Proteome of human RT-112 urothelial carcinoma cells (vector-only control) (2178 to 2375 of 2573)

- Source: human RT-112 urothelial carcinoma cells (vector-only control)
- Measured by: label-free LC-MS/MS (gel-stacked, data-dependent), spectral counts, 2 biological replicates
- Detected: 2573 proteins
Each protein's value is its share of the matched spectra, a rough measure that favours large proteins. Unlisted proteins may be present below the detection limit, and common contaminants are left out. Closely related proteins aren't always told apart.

GTPBP4 (GTP-binding protein 4) [Q9BZE4]: 110 ppm; SPIN1 (Spindlin-1) [Q9Y657]: 110 ppm; SKP1 (S-phase kinase-associated protein 1) [P63208]: 110 ppm; MRTO4 (mRNA turnover protein 4 homolog) [Q9UKD2]: 110 ppm; HSDL1 (Inactive hydroxysteroid dehydrogenase-like protein 1) [Q3SXM5]: 110 ppm; FAM162A (Protein FAM162A) [Q96A26]: 110 ppm; ALG5 (Dolichyl-phosphate beta-glucosyltransferase) [Q9Y673]: 110 ppm; HBS1L (HBS1-like protein) [Q9Y450]: 110 ppm; PBRM1 (Protein polybromo-1) [Q86U86]: 110 ppm.
ERBIN (Erbin) [Q96RT1]: 110 ppm; CERS2 (Ceramide synthase 2) [Q96G23]: 110 ppm; PHF14 (PHD finger protein 14) [O94880]: 110 ppm; MRPS16 (Small ribosomal subunit protein bS16m) [Q9Y3D3]: 110 ppm; ZC3H14 (Zinc finger CCCH domain-containing protein 14) [Q6PJT7]: 110 ppm; GIGYF2 (GRB10-interacting GYF protein 2) [Q6Y7W6]: 110 ppm; BRWD1 (Bromodomain and WD repeat-containing protein 1) [Q9NSI6]: 110 ppm; GPRC5A (Retinoic acid-induced protein 3) [Q8NFJ5]: 110 ppm; CASP4 (Caspase-4) [P49662]: 110 ppm.
CPSF3 (Cleavage and polyadenylation specificity factor subunit 3) [Q9UKF6]: 110 ppm; ARMT1 (Damage-control phosphatase ARMT1) [Q9H993]: 110 ppm; HNRNPH2 (Heterogeneous nuclear ribonucleoprotein H2) [P55795]: 110 ppm; SLC26A2 (Sulfate transporter) [P50443]: 110 ppm; TCOF1 (Treacle protein) [Q13428]: 110 ppm; MAPK3 (Mitogen-activated protein kinase 3) [P27361]: 110 ppm; GATD3 (Glutamine amidotransferase-like class 1 domain-containing protein 3, mitochondrial) [P0DPI2]: 110 ppm; UBA3 (NEDD8-activating enzyme E1 catalytic subunit) [Q8TBC4]: 110 ppm; ACSL1 (Long-chain-fatty-acid--CoA ligase 1) [P33121]: 110 ppm.
RDH14 (Retinol dehydrogenase 14) [Q9HBH5]: 110 ppm; UTP6 (U3 small nucleolar RNA-associated protein 6 homolog) [Q9NYH9]: 110 ppm; SLC30A1 (Proton-coupled zinc antiporter SLC30A1) [Q9Y6M5]: 110 ppm; RPA3 (Replication protein A 14 kDa subunit) [P35244]: 84 ppm; PUM3 (Pumilio homolog 3) [Q15397]: 84 ppm; SNX4 (Sorting nexin-4) [O95219]: 84 ppm; NRDC (Nardilysin) [O43847]: 84 ppm; SGTA (Small glutamine-rich tetratricopeptide repeat-containing protein alpha) [O43765]: 84 ppm; EXOSC9 (Exosome complex component RRP45) [Q06265]: 84 ppm.
SAFB2 (Scaffold attachment factor B2) [Q14151]: 84 ppm; TPP1 (Tripeptidyl-peptidase 1) [O14773]: 84 ppm; SPOUT1 (28S rRNA (uridine-N(3))-methyltransferase) [Q5T280]: 84 ppm; SELENOO (Protein adenylyltransferase SelO, mitochondrial) [Q9BVL4]: 84 ppm; CAMLG (Guided entry of tail-anchored proteins factor CAMLG) [P49069]: 84 ppm; UBXN1 (UBX domain-containing protein 1) [Q04323]: 84 ppm; CORO7 (Coronin-7) [P57737]: 84 ppm; SEC13 (Protein SEC13 homolog) [P55735]: 84 ppm; KIF23 (Kinesin-like protein KIF23) [Q02241]: 84 ppm.
TPD52L2 (Tumor protein D54) [O43399]: 84 ppm; BAZ1B (Tyrosine-protein kinase BAZ1B) [Q9UIG0]: 83 ppm; VPS13A (Intermembrane lipid transfer protein VPS13A) [Q96RL7]: 83 ppm; LEMD3 (Inner nuclear membrane protein Man1) [Q9Y2U8]: 83 ppm; ADPGK (ADP-dependent glucokinase) [Q9BRR6]: 83 ppm; RP2 (Protein XRP2) [O75695]: 83 ppm; H2AC4 (Histone H2A type 1-B/E) [P04908]: 83 ppm; PADI3 (Protein-arginine deiminase type-3) [Q9ULW8]: 83 ppm; MTPAP (Poly(A) RNA polymerase, mitochondrial) [Q9NVV4]: 83 ppm.
TBL2 (Transducin beta-like protein 2) [Q9Y4P3]: 83 ppm; MED12 (Mediator of RNA polymerase II transcription subunit 12) [Q93074]: 83 ppm; TRAPPC10 (Trafficking protein particle complex subunit 10) [P48553]: 83 ppm; EFL1 (Elongation factor-like GTPase 1) [Q7Z2Z2]: 83 ppm; HSPA14 (Heat shock 70 kDa protein 14) [Q0VDF9]: 83 ppm; ZFP42 (Zinc finger protein 42 homolog) [Q96MM3]: 83 ppm; CIAO2B (Cytosolic iron-sulfur assembly component 2B) [Q9Y3D0]: 83 ppm; EIF1 (Eukaryotic translation initiation factor 1) [P41567]: 83 ppm; TGOLN2 (Trans-Golgi network integral membrane protein 2) [O43493]: 83 ppm.
RBMS1 (RNA-binding motif, single-stranded-interacting protein 1) [P29558]: 83 ppm; UFC1 (Ubiquitin-fold modifier-conjugating enzyme 1) [Q9Y3C8]: 83 ppm; THYN1 (Thymocyte nuclear protein 1) [Q9P016]: 83 ppm; MEAK7 (MTOR-associated protein MEAK7) [Q6P9B6]: 83 ppm; DDX20 (Probable ATP-dependent RNA helicase DDX20) [Q9UHI6]: 83 ppm; H1-10 (Histone H1.10) [Q92522]: 83 ppm; SLC33A1 (Acetyl-coenzyme A transporter 1) [O00400]: 83 ppm; LAMTOR3 (Ragulator complex protein LAMTOR3) [Q9UHA4]: 83 ppm; MECR (Enoyl-[acyl-carrier-protein] reductase, mitochondrial) [Q9BV79]: 83 ppm.
VBP1 (Prefoldin subunit 3) [P61758]: 83 ppm; GCFC2 (Intron Large complex component GCFC2) [P16383]: 83 ppm; LSM3 (U6 snRNA-associated Sm-like protein LSm3) [P62310]: 83 ppm; BCKDHB (2-oxoisovalerate dehydrogenase subunit beta, mitochondrial) [P21953]: 83 ppm; NDUFS7 (NADH dehydrogenase [ubiquinone] iron-sulfur protein 7, mitochondrial) [O75251]: 83 ppm; MNAT1 (CDK-activating kinase assembly factor MAT1) [P51948]: 83 ppm; RBBP5 (Retinoblastoma-binding protein 5) [Q15291]: 83 ppm; FKBP1A (Peptidyl-prolyl cis-trans isomerase FKBP1A) [P62942]: 83 ppm; TFB2M (Dimethyladenosine transferase 2, mitochondrial) [Q9H5Q4]: 83 ppm.
SNRPB2 (U2 small nuclear ribonucleoprotein B'') [P08579]: 83 ppm; GPS1 (COP9 signalosome complex subunit 1) [Q13098]: 83 ppm; ANKRD27 (Ankyrin repeat domain-containing protein 27) [Q96NW4]: 83 ppm; PPP2R5A (Serine/threonine-protein phosphatase 2A 56 kDa regulatory subunit alpha isoform) [Q15172]: 83 ppm; STMN1 (Stathmin) [P16949]: 83 ppm; OGFOD1 (Prolyl 3-hydroxylase OGFOD1) [Q8N543]: 83 ppm; MEPCE (7SK snRNA methylphosphate capping enzyme) [Q7L2J0]: 83 ppm; VPS50 (Syndetin) [Q96JG6]: 83 ppm; NDUFA11 (NADH dehydrogenase [ubiquinone] 1 alpha subcomplex subunit 11) [Q86Y39]: 83 ppm.
ARFGEF2 (Brefeldin A-inhibited guanine nucleotide-exchange protein 2) [Q9Y6D5]: 83 ppm; KDELR1 (ER lumen protein-retaining receptor 1) [P24390]: 83 ppm; SDHC (Succinate dehydrogenase cytochrome b560 subunit, mitochondrial) [Q99643]: 83 ppm; VCPIP1 (Deubiquitinating protein VCPIP1) [Q96JH7]: 83 ppm; SMYD3 (Histone-lysine N-methyltransferase SMYD3) [Q9H7B4]: 83 ppm; ASNS (Asparagine synthetase [glutamine-hydrolyzing]) [P08243]: 83 ppm; NT5E (5'-nucleotidase) [P21589]: 83 ppm; S100A2 (Protein S100-A2) [P29034]: 83 ppm; CRIP2 (Cysteine-rich protein 2) [P52943]: 83 ppm.
PAFAH1B2 (Platelet-activating factor acetylhydrolase IB subunit alpha2) [P68402]: 83 ppm; HOOK1 (Protein Hook homolog 1) [Q9UJC3]: 83 ppm; VPS26C (Vacuolar protein sorting-associated protein 26C) [O14972]: 83 ppm; SCAMP2 (Secretory carrier-associated membrane protein 2) [O15127]: 83 ppm; GRSF1 (G-rich sequence factor 1) [Q12849]: 83 ppm; RAP2B (Ras-related protein Rap-2b) [P61225]: 83 ppm; CTBP2 (C-terminal-binding protein 2) [P56545]: 83 ppm; PPCS (Phosphopantothenate--cysteine ligase) [Q9HAB8]: 83 ppm; PEX14 (Peroxisomal membrane protein PEX14) [O75381]: 83 ppm.
NUF2 (Kinetochore protein Nuf2) [Q9BZD4]: 83 ppm; WASHC5 (WASH complex subunit 5) [Q12768]: 83 ppm; TAF9 (Transcription initiation factor TFIID subunit 9) [Q16594]: 83 ppm; TIPRL (TIP41-like protein) [O75663]: 83 ppm; PRMT3 (Protein arginine N-methyltransferase 3) [O60678]: 83 ppm; GTPBP10 (GTP-binding protein 10) [A4D1E9]: 83 ppm; UPK3BL1 (Uroplakin-3b-like protein 1) [B0FP48]: 83 ppm; MRPS7 (Small ribosomal subunit protein uS7m) [Q9Y2R9]: 83 ppm; LRWD1 (Leucine-rich repeat and WD repeat-containing protein 1) [Q9UFC0]: 83 ppm.
SNTB2 (Beta-2-syntrophin) [Q13425]: 83 ppm; SNX9 (Sorting nexin-9) [Q9Y5X1]: 83 ppm; NUDT3 (Diphosphoinositol polyphosphate phosphohydrolase 1) [O95989]: 83 ppm; COIL (Coilin) [P38432]: 83 ppm; SPR (Sepiapterin reductase) [P35270]: 83 ppm; ZFPL1 (Zinc finger protein-like 1) [O95159]: 83 ppm; APIP (Methylthioribulose-1-phosphate dehydratase) [Q96GX9]: 83 ppm; SMAD3 (Mothers against decapentaplegic homolog 3) [P84022]: 83 ppm; MAD1L1 (Mitotic spindle assembly checkpoint protein MAD1) [Q9Y6D9]: 83 ppm.
NADK2 (NAD kinase 2, mitochondrial) [Q4G0N4]: 83 ppm; TERF2 (Telomeric repeat-binding factor 2) [Q15554]: 83 ppm; MCAT (Malonyl-CoA-acyl carrier protein transacylase, mitochondrial) [Q8IVS2]: 83 ppm; MRPL58 (Large ribosomal subunit protein mL62) [Q14197]: 83 ppm; ZBTB7A (Zinc finger and BTB domain-containing protein 7A) [O95365]: 83 ppm; ACSF3 (Malonate--CoA ligase ACSF3, mitochondrial) [Q4G176]: 83 ppm; NUDT16L1 (Tudor-interacting repair regulator protein) [Q9BRJ7]: 83 ppm; SMPD4 (Sphingomyelin phosphodiesterase 4) [Q9NXE4]: 83 ppm; LPGAT1 (Acyl-CoA:lysophosphatidylglycerol acyltransferase 1) [Q92604]: 83 ppm.
ELAC2 (Zinc phosphodiesterase ELAC protein 2) [Q9BQ52]: 83 ppm; EPS8 (Epidermal growth factor receptor kinase substrate 8) [Q12929]: 83 ppm; UNG (Uracil-DNA glycosylase) [P13051]: 83 ppm; RING1 (E3 ubiquitin-protein ligase RING1) [Q06587]: 83 ppm; TAP2 (Antigen peptide transporter 2) [Q03519]: 83 ppm; AKAP8L (A-kinase anchor protein 8-like) [Q9ULX6]: 83 ppm; TERF2IP (Telomeric repeat-binding factor 2-interacting protein 1) [Q9NYB0]: 83 ppm; SLC12A4 (Solute carrier family 12 member 4) [Q9UP95]: 83 ppm; PGM2L1 (Glucose 1,6-bisphosphate synthase) [Q6PCE3]: 83 ppm.
GALE (UDP-glucose 4-epimerase) [Q14376]: 83 ppm; SLC39A7 (Zinc transporter SLC39A7) [Q92504]: 83 ppm; SPINT2 (Kunitz-type protease inhibitor 2) [O43291]: 83 ppm; ABCF2 (ATP-binding cassette sub-family F member 2) [Q9UG63]: 83 ppm; UBXN7 (UBX domain-containing protein 7) [O94888]: 83 ppm; PAFAH1B1 (Platelet-activating factor acetylhydrolase IB subunit beta) [P43034]: 83 ppm; PFDN4 (Prefoldin subunit 4) [Q9NQP4]: 83 ppm; RTCA (RNA 3'-terminal phosphate cyclase) [O00442]: 83 ppm; NDC80 (Kinetochore protein NDC80 homolog) [O14777]: 83 ppm.
UBE2V2 (Ubiquitin-conjugating enzyme E2 variant 2) [Q15819]: 83 ppm; DIP2B (Disco-interacting protein 2 homolog B) [Q9P265]: 83 ppm; M6PR (Cation-dependent mannose-6-phosphate receptor) [P20645]: 83 ppm; ATP6AP1 (V-type proton ATPase subunit S1) [Q15904]: 83 ppm; SPCS3 (Signal peptidase complex subunit 3) [P61009]: 83 ppm; TCEA1 (Transcription elongation factor A protein 1) [P23193]: 83 ppm; ENAH (Protein enabled homolog) [Q8N8S7]: 83 ppm; PNO1 (RNA-binding protein PNO1) [Q9NRX1]: 83 ppm; DTX3L (E3 ubiquitin-protein ligase DTX3L) [Q8TDB6]: 83 ppm.
SMARCE1 (SWI/SNF-related matrix-associated actin-dependent regulator of chromatin subfamily E member 1) [Q969G3]: 83 ppm; RUFY2 (RUN and FYVE domain-containing protein 2) [Q8WXA3]: 83 ppm; ADRM1 (Proteasomal ubiquitin receptor ADRM1) [Q16186]: 83 ppm; ANXA8L1 (Annexin A8-like protein 1) [Q5VT79]: 83 ppm; NDUFA5 (NADH dehydrogenase [ubiquinone] 1 alpha subcomplex subunit 5) [Q16718]: 83 ppm; POLR2E (DNA-directed RNA polymerases I, II, and III subunit RPABC1) [P19388]: 83 ppm; ERGIC1 (Endoplasmic reticulum-Golgi intermediate compartment protein 1) [Q969X5]: 83 ppm; PABPN1 (Polyadenylate-binding protein 2) [Q86U42]: 83 ppm; HIRIP3 (HIRA-interacting protein 3) [Q9BW71]: 83 ppm.
NOSIP (Nitric oxide synthase-interacting protein) [Q9Y314]: 83 ppm; VAMP3 (Vesicle-associated membrane protein 3) [Q15836]: 83 ppm; CNN2 (Calponin-2) [Q99439]: 83 ppm; MOSPD2 (Motile sperm domain-containing protein 2) [Q8NHP6]: 83 ppm; VMP1 (Vacuole membrane protein 1) [Q96GC9]: 83 ppm; POLE (DNA polymerase epsilon catalytic subunit A) [Q07864]: 83 ppm; RTN3 (Reticulon-3) [O95197]: 83 ppm; FAF1 (FAS-associated factor 1) [Q9UNN5]: 83 ppm; GRHL2 (Grainyhead-like protein 2 homolog) [Q6ISB3]: 83 ppm.
ZNF207 (BUB3-interacting and GLEBS motif-containing protein ZNF207) [O43670]: 83 ppm; MB (Myoglobin) [P02144]: 83 ppm; SKIC3 (Superkiller complex protein 3) [Q6PGP7]: 83 ppm; STX6 (Syntaxin-6) [O43752]: 83 ppm; TRIP10 (Cdc42-interacting protein 4) [Q15642]: 83 ppm; PHC2 (Polyhomeotic-like protein 2) [Q8IXK0]: 83 ppm; PTK2B (Protein-tyrosine kinase 2-beta) [Q14289]: 83 ppm; MAU2 (MAU2 chromatid cohesion factor homolog) [Q9Y6X3]: 83 ppm; PARP9 (Protein mono-ADP-ribosyltransferase PARP9) [Q8IXQ6]: 83 ppm.
EIF2B4 (Translation initiation factor eIF2B subunit delta) [Q9UI10]: 83 ppm; ANAPC7 (Anaphase-promoting complex subunit 7) [Q9UJX3]: 83 ppm; NTMT1 (N-terminal Xaa-Pro-Lys N-methyltransferase 1) [Q9BV86]: 83 ppm; LMF2 (Lipase maturation factor 2) [Q9BU23]: 83 ppm; SLC25A22 (Mitochondrial glutamate carrier 1) [Q9H936]: 83 ppm; USP24 (Ubiquitin carboxyl-terminal hydrolase 24) [Q9UPU5]: 83 ppm; COMMD2 (COMM domain-containing protein 2) [Q86X83]: 83 ppm; RPL36A (Large ribosomal subunit protein eL42) [P83881]: 83 ppm; FCSK (L-fucose kinase) [Q8N0W3]: 83 ppm.